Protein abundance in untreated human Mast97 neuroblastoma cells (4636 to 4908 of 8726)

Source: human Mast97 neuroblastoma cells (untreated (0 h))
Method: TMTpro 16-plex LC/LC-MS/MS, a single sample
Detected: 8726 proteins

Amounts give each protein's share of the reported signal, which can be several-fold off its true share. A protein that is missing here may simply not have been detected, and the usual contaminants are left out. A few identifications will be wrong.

Deubiquitinating protein VCPIP1 (VCPIP1) [Q96JH7]: 21 ppm; CXXC motif containing zinc binding protein (CZIB) [Q9NWV4]: 21 ppm; RB1-inducible coiled-coil protein 1 (RB1CC1) [Q8TDY2]: 21 ppm; Serine/threonine-protein kinase 3 (STK3) [Q13188]: 21 ppm; Phosphatidylinositol 3,4,5-trisphosphate 5-phosphatase 1 (INPP5D) [Q92835]: 21 ppm; Zinc finger protein 787 (ZNF787) [Q6DD87]: 21 ppm; Adenomatous polyposis coli protein (APC) [P25054]: 21 ppm; SPRY domain-containing protein 7 (SPRYD7) [Q5W111]: 21 ppm; U3 small nucleolar ribonucleoprotein protein MPP10 (MPHOSPH10) [O00566]: 21 ppm; Spatacsin (SPG11) [Q96JI7]: 21 ppm; RNA 3'-terminal phosphate cyclase (RTCA) [O00442]: 21 ppm; Cilia- and flagella-associated protein 298 (CFAP298) [P57076]: 21 ppm; F-box DNA helicase 1 (FBH1) [Q8NFZ0]: 21 ppm; C12orf10 protein (C12orf10) [Q96CT6]: 21 ppm; RCC1-like G exchanging factor-like protein (RCC1L) [Q96I51]: 21 ppm; E3 ubiquitin-protein ligase CBL (DKFZp779A0729) [Q68CY2]: 21 ppm; Geranylgeranyl transferase type-1 subunit beta (PGGT1B) [P53609]: 21 ppm.
E3 ubiquitin-protein ligase CBL (B4DYP3): 21 ppm; Ciliary neurotrophic factor receptor subunit alpha (CNTFR) [P26992]: 21 ppm; Probable E3 ubiquitin-protein ligase HERC4 (HERC4) [Q5GLZ8]: 21 ppm; WAS/WASL-interacting protein family member 2 (WIPF2) [Q8TF74]: 21 ppm; Kinesin-like protein KIF3A (KIF3A) [Q9Y496]: 21 ppm; Hamartin (TSC1) [Q92574]: 21 ppm; Merlin (NF2) [P35240]: 21 ppm; Reticulon-2 (RTN2) [O75298]: 21 ppm; Ankyrin repeat domain-containing protein 26 (ANKRD26) [Q9UPS8]: 21 ppm; TBC1 domain family member 24 (TBC1D24) [Q9ULP9]: 21 ppm; Lysosomal alpha-mannosidase (MAN2B1) [O00754]: 21 ppm; Protein lin-7 homolog A (LIN7A) [O14910]: 21 ppm; Calcium/calmodulin-dependent protein kinase type 1 (CAMK1) [Q14012]: 21 ppm; Sentrin-specific protease 5 (SENP5) [Q96HI0]: 21 ppm; Formin-binding protein 1-like (FNBP1L) [Q5T0N5]: 21 ppm; Cytotoxic granule associated RNA binding protein TIA1 (TIA1) [P31483]: 21 ppm; Pleckstrin homology-like domain family A member 1 (PHLDA1) [Q8WV24]: 21 ppm.
Liprin-beta-1 (PPFIBP1) [Q86W92]: 21 ppm; Male-specific lethal 1 homolog (MSL1) [Q68DK7]: 21 ppm; MAP7 domain-containing protein 3 (MAP7D3) [Q8IWC1]: 21 ppm; Probable tRNA(His) guanylyltransferase (THG1L) [Q9NWX6]: 21 ppm; Chondroitin sulfate glucuronyltransferase (CHPF2) [Q9P2E5]: 21 ppm; Golgi SNAP receptor complex member 1 (GOSR1) [O95249]: 21 ppm; 2-amino-3-ketobutyrate coenzyme A ligase, mitochondrial (GCAT) [O75600]: 21 ppm; Cyclin-Y-like protein 1 (CCNYL1) [Q8N7R7]: 21 ppm; Non-receptor tyrosine-protein kinase TNK1 (TNK1) [Q13470]: 21 ppm; E3 ubiquitin-protein ligase CBL-B (CBLB) [Q13191]: 21 ppm; Zinc finger protein 806 (ZNF806) [P0C7X5]: 21 ppm; Protein disulfide-isomerase A2 (PDIA2) [Q13087]: 21 ppm; Ral GTPase-activating protein subunit alpha-1 (RALGAPA1) [A0A1B0GUI1]: 21 ppm; Centrosomal protein of 192 kDa (CEP192) [Q8TEP8]: 21 ppm; H/ACA ribonucleoprotein complex non-core subunit NAF1 (NAF1) [Q96HR8]: 21 ppm; Dachshund homolog 2 (DACH2) [Q96NX9]: 21 ppm; Geranylgeranyl transferase type-2 subunit beta (RABGGTB) [P53611]: 21 ppm.
HMG domain-containing protein 4 (HMGXB4) [Q9UGU5]: 21 ppm; Adenomatous polyposis coli protein 2 (APC2) [O95996]: 21 ppm; Ribosome production factor 1 (RPF1) [Q9H9Y2]: 21 ppm; Zinc finger protein 93 (ZNF93) [P35789]: 21 ppm; Polycystin-1 (PKD1) [P98161]: 21 ppm; Heme-binding protein 1 (HEBP1) [Q9NRV9]: 21 ppm; CBY1-interacting BAR domain-containing protein 1 (CIBAR1) [A1XBS5]: 21 ppm; Mis18-binding protein 1 (MIS18BP1) [Q6P0N0]: 21 ppm; Transmembrane protein 126A (TMEM126A) [Q9H061]: 21 ppm; LanC-like protein 2 (LANCL2) [Q9NS86]: 20 ppm; Glucose-fructose oxidoreductase domain-containing protein 1 (GFOD1) [Q9NXC2]: 20 ppm; Protein Hook homolog 2 (HOOK2) [Q96ED9]: 20 ppm; Zinc finger protein 62 homolog (ZFP62) [Q8NB50]: 20 ppm; Kelch-like protein 7 (KLHL7) [Q8IXQ5]: 20 ppm; TSPYL protein (TSPYL) [Q6FI91]: 20 ppm; Glucose-6-phosphate exchanger SLC37A4 (SLC37A4) [O43826]: 20 ppm; ATR-interacting protein (ATRIP) [Q8WXE1]: 20 ppm.
GPI-anchor transamidase component PIGS (PIGS) [Q96S52]: 20 ppm; Glutathione S-transferase C-terminal domain-containing protein (GSTCD) [Q8NEC7]: 20 ppm; Microtubule-associated serine/threonine-protein kinase 2 (MAST2) [Q6P0Q8]: 20 ppm; Zinc finger protein 117 (ZNF117) [Q03924]: 20 ppm; DnaJ homolog subfamily B member 2 (DNAJB2) [P25686]: 20 ppm; DNA-directed RNA polymerase II subunit GRINL1A (POLR2M) [P0CAP2]: 20 ppm; Complex I intermediate-associated protein 30, mitochondrial (NDUFAF1) [Q9Y375]: 20 ppm; EH domain-containing protein 3 (EHD3) [Q9NZN3]: 20 ppm; Ethanolamine kinase 1 (ETNK1) [Q9HBU6]: 20 ppm; Outer dense fiber protein 2 (ODF2) [Q5BJF6]: 20 ppm; Solute carrier family 12 member 2 (SLC12A2) [P55011]: 20 ppm; MYG1 exonuclease (MYG1) [Q9HB07]: 20 ppm; N-alpha-acetyltransferase 20 (NAA20) [P61599]: 20 ppm; Voltage-dependent L-type calcium channel subunit beta-3 (CACNB3) [P54284]: 20 ppm; UBX domain-containing protein 4 (UBXN4) [Q92575]: 20 ppm; Aldo-keto reductase family 1 member C1 (AKR1C1) [Q04828]: 20 ppm; Surfeit locus protein 2 (SURF2) [Q15527]: 20 ppm.
Protein spire homolog 1 (SPIRE1) [Q08AE8]: 20 ppm; Toll-like receptor 9 (H0Y858): 20 ppm; Prostaglandin reductase 2 (PTGR2) [Q8N8N7]: 20 ppm; Large ribosomal subunit protein mL55 (MRPL55) [Q7Z7F7]: 20 ppm; Mitotic checkpoint serine/threonine-protein kinase BUB1 (BUB1) [O43683]: 20 ppm; Histone acetyltransferase KAT2A (KAT2A) [Q92830]: 20 ppm; Microtubule-associated serine/threonine-protein kinase 4 (MAST4) [O15021]: 20 ppm; Voltage-dependent L-type calcium channel subunit beta-1 (CACNB1) [Q02641]: 20 ppm; E3 ubiquitin-protein ligase HECW2 (HECW2) [Q9P2P5]: 20 ppm; A-kinase anchor protein 5 (AKAP5) [P24588]: 20 ppm; Microtubule-associated serine/threonine-protein kinase 3 (MAST3) [O60307]: 20 ppm; Mannosyl-oligosaccharide 1,2-alpha-mannosidase IB (MAN1A2) [O60476]: 20 ppm; Peptidyl-prolyl cis-trans isomerase FKBP9 (FKBP9) [O95302]: 20 ppm; Zinc finger protein 629 (ZNF629) [Q9UEG4]: 20 ppm; Inner nuclear membrane protein Man1 (LEMD3) [Q9Y2U8]: 20 ppm; Spermatogenesis-associated serine-rich protein 2 (SPATS2) [Q86XZ4]: 20 ppm; Angio-associated migratory cell protein (AAMP) [Q13685]: 20 ppm.
Probable ATP-dependent RNA helicase DHX34 (DHX34) [Q14147]: 20 ppm; NADH dehydrogenase [ubiquinone] 1 alpha subcomplex subunit 3 (NDUFA3) [O95167]: 20 ppm; Roquin-1 (RC3H1) [Q5TC82]: 20 ppm; Similar to intersectin 2 (Q8IWI5): 20 ppm; Copine-7 (CPNE7) [Q9UBL6]: 20 ppm; H(+)/Cl(-) exchange transporter 7 (CLCN7) [P51798]: 20 ppm; DNA-directed RNA polymerase III subunit RPC3 (POLR3C) [Q9BUI4]: 20 ppm; BAG family molecular chaperone regulator 3 (BAG3) [O95817]: 20 ppm; DNA-binding protein RFX5 (RFX5) [P48382]: 20 ppm; RUS family member 1 (RUSF1) [Q96GQ5]: 20 ppm; Antiviral innate immune response effector IFIT1 (IFIT1) [P09914]: 20 ppm; Transmembrane protein 45B (TMEM45B) [Q96B21]: 20 ppm; SLIT-ROBO Rho GTPase-activating protein 1 (SRGAP1) [Q7Z6B7]: 20 ppm; Transmembrane protein 65 (TMEM65) [Q6PI78]: 20 ppm; WD repeat-containing protein 55 (WDR55) [Q9H6Y2]: 20 ppm; Leucine-rich repeat and fibronectin type III domain-containing protein 1 (LRFN1) [Q9P244]: 20 ppm; Zinc finger protein 91 (ZNF91) [Q05481]: 20 ppm.
E3 ubiquitin-protein ligase ARIH1 (ARIH1) [Q9Y4X5]: 20 ppm; Cathepsin B (CTSB) [P07858]: 20 ppm; Ribonuclease H2 subunit B (RNASEH2B) [Q5TBB1]: 20 ppm; Adhesion G protein-coupled receptor B1 (ADGRB1) [O14514]: 20 ppm; cDNA FLJ53788, highly similar to Homo sapiens misato homolog 1 (MSTO1), mRNA (B4DHK3): 20 ppm; Serine/threonine-protein kinase BRSK2 (BRSK2) [Q8IWQ3]: 20 ppm; PELP1_4607390_429aa: 20 ppm; Signal peptide peptidase-like 2B (SPPL2B) [Q8TCT7]: 20 ppm; Abnormal spindle-like microcephaly-associated protein (ASPM) [Q8IZT6]: 20 ppm; Intersectin-2 (ITSN2) [Q9NZM3]: 20 ppm; Outer kinetochore KNL1 complex subunit KNL1 (KNL1) [Q8NG31]: 20 ppm; Mediator of RNA polymerase II transcription subunit 25 (MED25) [Q71SY5]: 20 ppm; Septin-10 (SEPTIN10) [Q9P0V9]: 20 ppm; Membrane-associated tyrosine- and threonine-specific cdc2-inhibitory kinase (PKMYT1) [Q99640]: 20 ppm; tRNA (32-2'-O)-methyltransferase regulator THADA (THADA) [Q6YHU6]: 20 ppm; Transcription factor E2F7 (E2F7) [Q96AV8]: 20 ppm; SWI/SNF-related matrix-associated actin-dependent regulator of chromatin subfamily A-like protein 1 (SMARCAL1) [Q9NZC9]: 20 ppm.
Nuclear factor 1 A-type (NFIA) [Q12857]: 20 ppm; General transcription factor IIH subunit 3 (GTF2H3) [Q13889]: 20 ppm; Phosphatidylinositol 4-phosphate 5-kinase type-1 gamma (PIP5K1C) [O60331]: 20 ppm; Protein SPT2 homolog (SPTY2D1) [Q68D10]: 20 ppm; T-complex protein 11-like protein 1 (TCP11L1) [Q9NUJ3]: 20 ppm; Homeobox protein Hox-C6 (HOXC6) [P09630]: 20 ppm; Cytosolic iron-sulfur assembly component 3 (CIAO3) [Q9H6Q4]: 20 ppm; Gem-associated protein 6 (GEMIN6) [Q8WXD5]: 20 ppm; S phase cyclin A-associated protein in the endoplasmic reticulum (SCAPER) [Q9BY12]: 20 ppm; Protein FAM50A (FAM50A) [Q14320]: 20 ppm; Outer mitochondrial transmembrane helix translocase (ATAD1) [Q8NBU5]: 20 ppm; Zinc finger CCCH-type antiviral protein 1-like (ZC3HAV1L) [Q96H79]: 20 ppm; 5-taurinomethyluridine-[tRNA] synthase subunit MTO1, mitochondrial (MTO1) [Q9Y2Z2]: 20 ppm; DENN domain-containing protein 1A (DENND1A) [Q8TEH3]: 20 ppm; Zinc transporter 6 (SLC30A6) [Q6NXT4]: 20 ppm; Putative phospholipase B-like 2 (PLBD2) [Q8NHP8]: 20 ppm; A-type potassium channel modulatory protein DPP6 (DPP6) [P42658]: 20 ppm.
Lysosomal Pro-X carboxypeptidase (PRCP) [P42785]: 20 ppm; Zinc finger CCCH domain-containing protein 7A (ZC3H7A) [Q8IWR0]: 20 ppm; Protein diaphanous homolog 2 (DIAPH2) [O60879]: 20 ppm; Splicing factor 3A subunit 3 (SF3A3) [Q12874]: 20 ppm; MED25_50321577_754aa: 20 ppm; Cell surface glycoprotein MUC18 (MCAM) [P43121]: 20 ppm; Protein SERAC1 (SERAC1) [A0A2R8Y511]: 20 ppm; Bifunctional peptidase and arginyl-hydroxylase JMJD5 (KDM8) [Q8N371]: 20 ppm; Aspartyl aminopeptidase (DNPEP) [Q9ULA0]: 20 ppm; Serine/threonine-protein kinase Nek9 (NEK9) [Q8TD19]: 20 ppm; Peptidyl-prolyl cis-trans isomerase NIMA-interacting 4 (PIN4) [Q9Y237]: 20 ppm; DnaJ homolog subfamily C member 21 (DNAJC21) [Q5F1R6]: 20 ppm; 5-taurinomethyluridine-[tRNA] synthase subunit GTPB3, mitochondrial (GTPBP3) [Q969Y2]: 20 ppm; TBC1 domain family member 1 (TBC1D1) [Q86TI0]: 20 ppm; 5-aminolevulinate synthase, non-specific, mitochondrial (ALAS1) [P13196]: 20 ppm; Vesicle transport through interaction with t-SNAREs homolog 1A (VTI1A) [Q96AJ9]: 20 ppm; Probable N-acetyltransferase 14 (NAT14) [Q8WUY8]: 20 ppm.
Claspin (CLSPN) [Q9HAW4]: 20 ppm; Katanin p60 ATPase-containing subunit A-like 1 (KATNAL1) [Q9BW62]: 19 ppm; RNA 3'-terminal phosphate cyclase-like protein (RCL1) [Q9Y2P8]: 19 ppm; Centrosomal protein of 128 kDa (CEP128) [Q6ZU80]: 19 ppm; Trafficking protein particle complex subunit 11 (TRAPPC11) [Q7Z392]: 19 ppm; Histone-lysine N-methyltransferase EZH2 (EZH2) [Q15910]: 19 ppm; Electroneutral sodium bicarbonate exchanger 1 (SLC4A8) [Q2Y0W8]: 19 ppm; HAUS augmin-like complex subunit 1 (HAUS1) [Q96CS2]: 19 ppm; Protein PPP5D1 (PPP5D1) [E7EU14]: 19 ppm; Myosin-6 (MYH6) [P13533]: 19 ppm; Serine hydrolase RBBP9 (RBBP9) [O75884]: 19 ppm; Phosphoinositide 3-kinase regulatory subunit 4 (PIK3R4) [Q99570]: 19 ppm; FSD1-like protein (FSD1L) [Q9BXM9]: 19 ppm; Junction-mediating and -regulatory protein (JMY) [Q8N9B5]: 19 ppm; Methylthioribulose-1-phosphate dehydratase (APIP) [Q96GX9]: 19 ppm; Serine/threonine-protein kinase Nek1 (NEK1) [Q96PY6]: 19 ppm; cDNA FLJ42804 fis, clone BRCAN2002856, highly similar to AMYLOID BETA A4 PROTEIN-BINDING FAMILY A MEMBER 2 (Q6ZVB1): 19 ppm.
Protein disulfide-isomerase A5 (PDIA5) [Q14554]: 19 ppm; Centromere protein H (CENPH) [Q9H3R5]: 19 ppm; Pentatricopeptide repeat-containing protein 1, mitochondrial (PTCD1) [O75127]: 19 ppm; Calcineurin subunit B type 1 (PPP3R1) [P63098]: 19 ppm; 2-(3-amino-3-carboxypropyl)histidine synthase subunit 1 (DPH1) [Q9BZG8]: 19 ppm; Mesoderm induction early response protein 3 (MIER3) [Q7Z3K6]: 19 ppm; Vacuolar protein sorting-associated protein 33B (VPS33B) [Q9H267]: 19 ppm; GTPase KRas (KRAS) [P01116]: 19 ppm; Selenocysteine lyase (SCLY) [Q96I15]: 19 ppm; Soluble lamin-associated protein of 75 kDa (FAM169A) [Q9Y6X4]: 19 ppm; Hyaluronan mediated motility receptor (HMMR) [O75330]: 19 ppm; Cdc42 effector protein 3 (CDC42EP3) [Q9UKI2]: 19 ppm; Exonuclease 3'-5' domain-containing protein 2 (EXD2) [Q9NVH0]: 19 ppm; Mitogen-activated protein kinase kinase kinase 20 (MAP3K20) [Q9NYL2]: 19 ppm; Mitogen-activated protein kinase kinase kinase 4 (MAP3K4) [Q9Y6R4]: 19 ppm; SPRY domain-containing protein 4 (SPRYD4) [Q8WW59]: 19 ppm; Perilipin-4 (PLIN4) [A0A0J9YXN7]: 19 ppm.
Protein phosphatase 1D (PPM1D) [O15297]: 19 ppm; Heparan sulfate 2-O-sulfotransferase 1 (HS2ST1) [Q7LGA3]: 19 ppm; Band 4.1-like protein 2 (EPB41L2) [O43491]: 19 ppm; Diacylglycerol kinase eta (DGKH) [Q86XP1]: 19 ppm; Pre-mRNA-splicing factor SYF2 (SYF2) [O95926]: 19 ppm; NADH dehydrogenase [ubiquinone] 1 beta subcomplex subunit 6 (NDUFB6) [O95139]: 19 ppm; Unconventional myosin-XV (MYO15A) [Q9UKN7]: 19 ppm; Cell division cycle-associated protein 2 (CDCA2) [Q69YH5]: 19 ppm; Rab proteins geranylgeranyltransferase component A 1 (CHM) [P24386]: 19 ppm; Trans-acting T-cell-specific transcription factor GATA-3 (GATA3) [P23771]: 19 ppm; Serine/arginine repetitive matrix protein 3 (SRRM3) [A6NNA2]: 19 ppm; Fidgetin-like protein 1 (FIGNL1) [Q6PIW4]: 19 ppm; DDB1- and CUL4-associated factor 8 (DCAF8) [Q5TAQ9]: 19 ppm; DNA-directed RNA polymerase III subunit RPC6 (POLR3F) [Q9H1D9]: 19 ppm; Probable ATP-dependent RNA helicase DDX59 (DDX59) [Q5T1V6]: 19 ppm; UPF0235 protein C15orf40 (C15orf40) [Q8WUR7]: 19 ppm; ER membrane protein complex subunit 3 (EMC3) [Q9P0I2]: 19 ppm.
Myotubularin-related protein 13 (SBF2) [Q86WG5]: 19 ppm; Uncharacterized protein KIAA1143 (KIAA1143) [Q96AT1]: 19 ppm; Zinc finger C3H1 domain-containing protein (ZFC3H1) [O60293]: 19 ppm; RNA-binding protein 33 (RBM33) [Q96EV2]: 19 ppm; Activating signal cointegrator 1 (TRIP4) [Q15650]: 19 ppm; Peptidyl-glycine alpha-amidating monooxygenase (PAM) [P19021]: 19 ppm; Syntaxin-1A (STX1A) [Q16623]: 19 ppm; Copper-transporting ATPase 1 (ATP7A) [Q04656]: 19 ppm; AT-rich interactive domain-containing protein 4A (ARID4A) [P29374]: 19 ppm; Diphosphoinositol polyphosphate phosphohydrolase 1 (NUDT3) [O95989]: 19 ppm; Protein O-linked-mannose beta-1,2-N-acetylglucosaminyltransferase 1 (POMGNT1) [Q8WZA1]: 19 ppm; Serine/threonine-protein kinase Nek7 (NEK7) [Q8TDX7]: 19 ppm; Transmembrane protein 106B (TMEM106B) [Q9NUM4]: 19 ppm; Transmembrane and coiled-coil domains protein 1 (TMCC1) [O94876]: 19 ppm; EARP and GARP complex-interacting protein 1 (EIPR1) [Q53HC9]: 19 ppm; Pleckstrin homology domain-containing family G member 3 (PLEKHG3) [A1L390]: 19 ppm; Dihydroorotate dehydrogenase (quinone), mitochondrial (DHODH) [Q02127]: 19 ppm.
BRCA1-associated RING domain protein 1 (BARD1) [Q99728]: 19 ppm; Zinc finger protein castor homolog 1 (CASZ1) [Q86V15]: 19 ppm; Choline O-acetyltransferase (CHAT) [P28329]: 19 ppm; Disco-interacting protein 2 homolog A (DIP2A) [Q14689]: 19 ppm; U6 snRNA (guanine-N(2))-methyltransferase THUMPD2 (THUMPD2) [Q9BTF0]: 19 ppm; Bifunctional coenzyme A synthase (COASY) [Q13057]: 19 ppm; Bromodomain-containing protein 9 (BRD9) [Q9H8M2]: 19 ppm; Serine/threonine-protein kinase ULK3 (ULK3) [Q6PHR2]: 19 ppm; Zinc finger CCHC domain-containing protein 8 (ZCCHC8) [Q6NZY4]: 19 ppm; Zinc finger protein with KRAB and SCAN domains 1 (ZKSCAN1) [P17029]: 19 ppm; RecQ-mediated genome instability protein 1 (RMI1) [Q9H9A7]: 19 ppm; Interferon-stimulated 20 kDa exonuclease-like 2 (ISG20L2) [Q9H9L3]: 19 ppm; Ufm1-specific protease 2 (UFSP2) [Q9NUQ7]: 19 ppm; Syntaxin-2 (STX2) [P32856]: 19 ppm; Calcium-dependent secretion activator 1 (CADPS) [Q9ULU8]: 19 ppm; Serine/arginine-rich splicing factor 12 (SRSF12) [Q8WXF0]: 19 ppm; Cytoplasmic dynein 2 intermediate chain 1 (DYNC2I1) [Q8WVS4]: 19 ppm.
Sorting nexin-9 (SNX9) [Q9Y5X1]: 19 ppm; Glycogen [starch] synthase, muscle (GYS1) [P13807]: 19 ppm; Vinexin (SORBS3) [O60504]: 19 ppm; Sorting nexin-11 (SNX11) [Q9Y5W9]: 19 ppm; Malonyl-CoA decarboxylase, mitochondrial (MLYCD) [O95822]: 19 ppm; Tenascin (TNC) [P24821]: 19 ppm; Transcription factor JunB (JUNB) [P17275]: 19 ppm; Heparan-alpha-glucosaminide N-acetyltransferase (HGSNAT) [Q68CP4]: 19 ppm; Intraflagellar transport protein 25 homolog (IFT25) [Q9Y547]: 19 ppm; Clavesin-2 (CLVS2) [Q5SYC1]: 19 ppm; C2 calcium-dependent domain-containing protein 4C (C2CD4C) [Q8TF44]: 19 ppm; Phosphatase and actin regulator 4 (PHACTR4) [Q8IZ21]: 19 ppm; PWWP domain-containing protein 2A (PWWP2A) [Q96N64]: 19 ppm; Vacuolar protein sorting-associated protein 37A (VPS37A) [Q8NEZ2]: 19 ppm; Engulfment and cell motility protein 2 (ELMO2) [Q96JJ3]: 19 ppm; AD-012 protein (Q9P0H6): 19 ppm; Shootin-1 (SHTN1) [A0MZ66]: 19 ppm.
F-box only protein 11 (FBXO11) [Q86XK2]: 19 ppm.